## Metabolites detected in patient-derived human ovarian cancer cells in culture

Ovarian cancer cells were isolated from patients' tumours, grown for a few passages in serum-containing medium, harvested by scraping, and extracted with methanol. The extracts were analysed by untargeted reversed-phase and HILIC liquid chromatography–mass spectrometry. The study that produced them set out to compare the metabolism of ovarian cancer cells from patients treated in different countries.

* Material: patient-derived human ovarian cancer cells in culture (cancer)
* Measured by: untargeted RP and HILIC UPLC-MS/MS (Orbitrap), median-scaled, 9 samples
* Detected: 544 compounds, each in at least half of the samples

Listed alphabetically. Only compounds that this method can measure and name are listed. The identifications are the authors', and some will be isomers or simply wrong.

1-Carboxyethylisoleucine; 1-Carboxyethylleucine; 1-Carboxyethylphenylalanine; 1-Carboxyethyltyrosine; 1-Carboxyethylvaline; 1-Methyl-4-imidazoleacetic acid; 1-Methyl-5-imidazoleacetic acid; 1-Methylhistidine; 1-Methylnicotinamide; 1-Pyrroline-5-carboxylic acid; 12-HHTrE; 13-HODE or 9-HODE; 15-HETE; 2'-AMP; 2'-Deoxyuridine; 2'-O-Methylcytidine; 2,3-Dihydroxybutyric acid; 2-Aminoadipic acid; 2-Hydroxyadipic acid; 2-Hydroxyglutaric acid; 2-Hydroxyisovaleric acid; 2-Hydroxypalmitic acid; 2-Hydroxystearic acid; 2-Methylcitric acid or Homocitric acid; 2-O-Methylascorbic acid; 2-Oxoarginine (tentative); 2-Oxoglutaric acid; 2-Phosphoglyceric acid.
3'-AMP; 3'-GMP; 3'-UMP; 3-Amino-2-piperidone; 3-Hydroxy-3-methylglutaric acid; 3-Hydroxydodecanoic acid; 3-Hydroxyisobutyric acid; 3-Hydroxyisovaleric acid; 3-Hydroxyisovalerylcarnitine; 3-Hydroxyoleic acid (tentative); 3-Methyl-2-oxobutanoic acid; 3-Methylcytidine; 3-Methylglutaconic acid; 3-Methylhistidine; 3-Phosphoglyceric acid; 3-Ureidopropionic acid; 4-Acetamidobutanoic acid; 4-Guanidinobutanoic acid; 4-Hydroxynonenal-glutathione; 4-Hydroxyphenyllactic acid; 4-Hydroxyphenylpyruvic acid; 4-Pyridoxic acid; 5'-Methylthioadenosine; 5-(Galactosylhydroxy)lysine; 5-Aminovaleric acid; 5-Aminovaleric acid betaine; 5-Hydroxylysine; 7-HOCA.
7-Hydroxycholesterol; 7-Methylguanine; Acetylphosphate; Aconitic acid; Adenine; Adenosine; ADP-ribose; Alanine; Alanylleucine; Allantoin; alpha-Tocopherol; AMP; Arabitol or Xylitol; Arabonic acid or Xylonic acid; Arachidonic acid; Arginine; Argininosuccinic acid; Asparagine; Aspartic acid; beta-Alanine; beta-Citrylglutamic acid; beta-Guanidinopropionic acid; Betaine; C-Glycosyltryptophan; cAMP; CAR 14:0; CAR 16:0; CAR 16:1 (tentative).
CAR 17:0 (tentative); CAR 18:0; CAR 18:1; CAR 20:0 (tentative); CAR 20:1 (tentative); CAR 20:4; CAR 24:0 (tentative); CAR 24:1 (tentative); CAR 26:1 (tentative); CAR 2:0; CAR 3:0; CAR 3:0;DC; CAR 4:0; CAR 4:0;OH; CAR 5:0; CAR 6:0; Carnitine; Carnosine; CDP-ethanolamine; Cer 17:1;O2/16:0 (tentative); Cer 18:0;O2/16:0; Cer 18:0;O2/18:0 (tentative); Cer 18:1;O2/16:0; Cer 18:1;O2/16:0;OH; Cer 18:1;O2/18:0 (tentative); Cer 18:2;O2/16:0 (tentative); Cer 18:2;O2/18:0 (tentative); Cer 20:1;O2/20:0 (tentative).
Cer 32:1;O2 (tentative); Cer 35:1;O2 (tentative); Cer 40:2;O2 (tentative); Cer 42:3;O2 (tentative); Cholest-4-en-3-one; Cholesterol; Choline; Citric acid; Citrulline; CMP; CMP-N-acetylneuraminic acid; CoA; CoA-glutathione (tentative); Creatine; Creatinine; Cystathionine; Cysteic acid; Cysteine; Cysteine-glutathione disulfide; Cysteinesulfinic acid; Cystine; Cytidine; Cytosine; Deoxycarnitine; Deoxycytidine; Deoxyinosine; DG 14:0_18:1 or DG 16:0_16:1 (tentative); DG 16:0_18:1 (tentative).
DG 16:0_18:2 (tentative); DG 16:0_20:3 (tentative); DG 16:0_20:4 (tentative); DG 16:1_18:1 (tentative); DG 18:0/20:4 (tentative); DG 18:0_22:6 (tentative); DG 18:1_18:1 (tentative); DG 18:1_18:2; DG 18:1_20:4 (tentative); DG 18:2_20:4 (tentative); DG 34:3 (tentative); DHA; Dihydroxyacetone phosphate; EPA; Ergothioneine; Erythritol; Erythronic acid (tentative); Ethylmalonic acid; FA 12:2 (tentative); FA 14:1; FA 14:2 (tentative); FA 17:0; FA 17:1; FA 18:3; FA 19:0; FA 19:1; FA 20:0; FA 20:1.
FA 20:2; FA 20:3; FA 22:1; FA 22:2; FA 22:3; FA 22:3 (tentative); FA 22:4; FA 22:5; FA 24:6; FAD; Fructose; Fructosyllysine; Fumaric acid; gamma-Glutamyl-epsilon-lysine; gamma-Glutamylglutamic acid; gamma-Glutamylglutamine; gamma-Glutamylisoleucine (tentative); gamma-Glutamylleucine; gamma-Glutamylmethionine; gamma-Glutamylserine; gamma-Glutamylthreonine; gamma-Glutamylvaline; GDP; GDP-fucose; Gluconic acid; Glucosamine 6-phosphate; Glucose; Glucose 6-phosphate.
Glucuronic acid; Glutamic acid; Glutamic acid 5-methyl ester; Glutamine; Glutaric acid; Glutathione; Glutathione disulfide; Glyceric acid; Glycerol; Glycerol 3-phosphate; Glycerophosphocholine; Glycerophosphoethanolamine; Glycerophosphoglycerol; Glycerophosphoinositol (tentative); Glycerophosphoserine (tentative); Glycine; Glycylisoleucine; Glycylleucine; Glycylvaline; GMP; Guanidoacetic acid; Guanine; Guanosine; Gulonic acid (tentative); Heme; HexCer 16:1;O2/24:1 or HexCer 18:1;O2/22:1 (tentative); HexCer 18:1;O2/16:0; HexCer 18:1;O2/18:0.
HexCer 18:1;O2/23:1 or HexCer 17:1;O2/24:1 (tentative); HexCer 18:2;O2/22:0 (tentative); Histidine; Histidylalanine; Homocysteine; Homostachydrine (tentative); Hydroxyproline; Hydroxytrimethyllysine (tentative); Hypotaurine; Hypoxanthine; Imidazoleacetic acid; Imidazolepropionic acid; Indole-3-carboxaldehyde; Indolelactic acid; Inosine; Inositol 1-phosphate; Isoleucine; Isoleucylglycine; Isovalerylglycine; Kynurenine; LacCer 18:1;O2/16:0; LacCer 18:1;O2/18:0 (tentative); LacCer 18:1;O2/20:0 (tentative); LacCer 18:1;O2/22:0 (tentative); LacCer 18:1;O2/24:1 (tentative); Lactic acid; Lanthionine; Leucine.
Leucylalanine; Leucylglutamine (tentative); Leucylglycine; Linoleic acid; Linoleoyl ethanolamide; LPC 0:0/16:0 (tentative); LPC 16:0; LPC 16:1 (tentative); LPC 18:0; LPC 18:1; LPC 18:2; LPC 24:0; LPC P-16:0 (tentative); LPE 16:0; LPE 18:0; LPE 18:0 (tentative); LPE 18:1; LPE 18:2 (tentative); LPE 20:4 (tentative); LPE P-16:0 (tentative); LPE P-18:0 (tentative); LPE P-18:1 (tentative); LPG 16:0 (tentative); LPG 18:0; LPG 18:1 (tentative); LPI 16:0 (tentative); LPI 18:0; LPI 18:1.
LPI 18:2 (tentative); LPI 20:4 (tentative); LPS 16:0 (tentative); LPS 18:0 (tentative); LPS 18:1; Lys-Leu; Lysine; Malic acid; Malonic acid; Mannitol or Sorbitol; Mannose; Mannose 6-phosphate; Mead acid; Methionine; Methionine sulfone; Methionine sulfoxide; Methyl glucopyranoside; Methylmalonic acid; Methylphosphate; Methylsuccinic acid; MG 14:0; MG 16:0; MG 16:1 (tentative); MG 17:0; MG 17:1 (tentative); MG 18:1; MG 18:2; MG 20:3.
MG 20:3 (tentative); MG 20:4; MG 22:6; MG 22:6 (tentative); myo-Inositol; Myristic acid; N,N,N-Trimethyl-alanylproline betaine; N-Acetylalanine; N-Acetylarginine; N-Acetylasparagine; N-Acetylaspartic acid; N-Acetylaspartylglutamic acid; N-Acetylcysteine; N-Acetylglucosamine 1-phosphate; N-Acetylglucosamine 6-phosphate; N-Acetylglucosamine or N-Acetylgalactosamine; N-Acetylglucosaminylasparagine; N-Acetylglutamic acid; N-Acetylglutamine; N-Acetylhistidine; N-Acetylleucine; N-Acetylmethionine; N-Acetylmethionine sulfoxide; N-Acetylneuraminic acid; N-Acetylphenylalanine; N-Acetylputrescine; N-Acetylserine; N-Acetyltaurine.
N-Acetylthreonine; N-Carbamoylaspartic acid; N-delta-Acetylornithine; N-Formylmethionine; N-Formylphenylalanine; N-Glycolylneuraminic acid; N-Monomethylarginine; N-Oleoylserine; N-Oleoyltaurine; N-Stearoyltaurine; N1-Acetylspermidine; N6,N6,N6-Trimethyllysine; N6,N6-Dimethyladenosine; N6-Acetyllysine; N6-Methyladenosine; N6-Methyllysine; NAD+; Nicotinamide; Nicotinamide riboside; Nonadecanoic acid; O-Methyltyrosine; O-Sulfotyrosine; o-Tyrosine; Oleic acid or Vaccenic acid; Oleoyl ethanolamide; Ophthalmic acid; Ornithine; Orotic acid.
Orotidine; Palmitic acid; Palmitoleic acid; Palmitoleoyl ethanolamide (tentative); Palmitoyl ethanolamide; Palmitoylcholine; Pantetheine; Pantothenic acid; PC 14:0/16:0; PC 14:0/20:4 (tentative); PC 16:0/16:0; PC 16:0/16:1 (tentative); PC 16:0/18:0; PC 16:0/18:1; PC 16:0/18:2; PC 16:0/18:3 (tentative); PC 16:0/20:3 (tentative); PC 16:0/20:4; PC 16:0/22:6; PC 16:1/18:2 (tentative); PC 16:1_18:1 (tentative); PC 18:0/18:1; PC 18:0/18:2 (tentative); PC 18:0/20:4; PC 18:0/22:6; PC 18:1/18:2 (tentative); PC 18:1/22:6 (tentative); PC 18:1_18:1.
PC 18:2/18:2; PC P-16:0/16:0 (tentative); PC P-16:0/16:1 (tentative); PC P-16:0/18:1 (tentative); PC P-16:0/18:2 (tentative); PC P-16:0/20:4 (tentative); PE 16:0/18:1; PE 16:0/18:2; PE 16:0/20:4 (tentative); PE 16:0/22:6 (tentative); PE 16:0_16:0 (tentative); PE 16:0_18:0 (tentative); PE 16:1_16:1 (tentative); PE 16:1_18:1 (tentative); PE 18:0/18:1; PE 18:0/20:4; PE 18:0/22:6 (tentative); PE 18:1/18:2 (tentative); PE 18:1/20:4 (tentative); PE 18:1/22:6 (tentative); PE 18:1_18:1; PE 18:2_18:2 (tentative); PE P-16:0/18:1 (tentative); PE P-16:0/18:2 (tentative); PE P-16:0/20:4 (tentative); PE P-18:0/18:1; PE P-18:0/18:2 (tentative); PE P-18:0/20:4 (tentative).
PE P-18:1/18:1 (tentative); PE-Cer 18:1;O2/16:0; Pentadecanoic acid; PG 16:0_18:1; PG 18:0/18:1; PG 18:0_18:0; Phe-Ala; Phe-Gly; Phenol sulfate; Phenylacetylglycine; Phenylalanine; Phenyllactic acid; Phenylpyruvic acid; Phosphate; Phosphocholine; Phosphocreatine; Phosphoenolpyruvic acid; Phosphoethanolamine; Phosphopantetheine; Phytosphingosine; PI 16:0/18:1 (tentative); PI 16:0/20:4 (tentative); PI 16:0_16:0 (tentative); PI 18:0/18:1 (tentative); PI 18:0/20:4; PI 18:1/20:4 (tentative); PI 18:1_18:1; Pipecolic acid.
Proline; Prolylglycine; PS 16:0_18:1; PS 18:0/20:4; PS 18:0_18:1; Pseudouridine; Pyridoxal; Pyridoxal 5'-phosphate; Pyridoxamine; Pyridoxamine 5'-phosphate; Pyridoxine; Pyroglutamic acid; Pyroglutamine (tentative); Pyruvic acid; Retinol; Ribitol; Riboflavin; Ribonic acid; Ribose; Ribose 1-phosphate; Ribulonic acid or Xylulonic acid or Lyxonic acid (tentative); Ribulose 5-phosphate or Xylulose 5-phosphate; S-Adenosylhomocysteine; S-Adenosylmethionine; Sedoheptulose; Sedoheptulose 7-phosphate; Serine; Serotonin.
SM 18:0;O2/14:0 (tentative); SM 18:0;O2/16:0 (tentative); SM 18:0;O2/22:0 (tentative); SM 18:1;O2/14:0 or SM 16:1;O2/16:0 (tentative); SM 18:1;O2/18:0; SM 18:1;O2/18:1 or SM 18:2;O2/18:0; SM 18:1;O2/22:0 (tentative); SM 18:1;O2/22:1 or SM 18:2;O2/22:0 or SM 16:1;O2/24:1 (tentative); SM 18:1;O2/23:0 (tentative); SM 18:1;O2/24:0; SM 18:1;O2/24:1 or SM 18:2;O2/24:0 (tentative); SM 18:2;O2/16:0 or SM 18:1;O2/16:1 (tentative); SM 18:2;O2/23:1 (tentative); SM 18:2;O2/24:2 (tentative); SM 31:1;O2 (tentative); SM 32:2;O2 (tentative); SM 33:1;O2 (tentative); SM 33:2;O2 (tentative); SM 34:1;O2; SM 35:1;O2; SM 36:0;O2 (tentative); SM 37:1;O2 (tentative); SM 38:0;O2 (tentative); SM 38:1;O2 (tentative); SM 39:1;O2 (tentative); SM 39:2;O2 (tentative); SM 40:3;O2 (tentative); SM 41:2;O2 (tentative).
SM 42:3;O2 (tentative); SM 43:1;O2 (tentative); SPB 16:1;O2 (tentative); Spermidine; Spermine; SPH 17:1;O2; Sphingadienine; Sphinganine; Sphingosine; Stachydrine; Stearic acid; Stearoyl ethanolamide; Succinic acid; Succinylcarnitine; Taurine; Thiamine; Thioproline; Threonic acid; Threonine; Threonylphenylalanine; Thymidine; Tiglylcarnitine; Trigonelline; Tryptophan; Tryptophylglycine; Tyrosine; Tyrosylglycine; UDP.
UDP-galactose; UDP-glucose; UDP-glucuronic acid; UDP-N-acetylglucosamine or UDP-N-acetylgalactosamine; UMP; Uracil; Uric acid; Uridine; Valine; Valylglutamine; Valylglycine; Xanthine.

Besides core glycolytic, TCA cycle and amino acid metabolites, the list includes a broad set of acylcarnitines, among them long and very-long-chain species such as CAR 24:0 and CAR 26:1. Many lipid identifications are marked tentative. Because the cells were cultured with fetal bovine serum, some detected metabolites may derive from the medium.